LPC 22:5_0:0

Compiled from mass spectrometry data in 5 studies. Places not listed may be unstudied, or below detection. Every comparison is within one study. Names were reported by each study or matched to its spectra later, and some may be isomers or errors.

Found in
- blood plasma (Homo sapiens): 3 studies
- blood serum (Homo sapiens): 1 study
- U2OS cells (Homo sapiens): 1 study
- blood plasma (Mus musculus): 1 study

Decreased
- high-fat diet for 10 weeks vs chow diet, both in adult mice [blood plasma of male C57BL/6 mice]: 1.9× (n=10)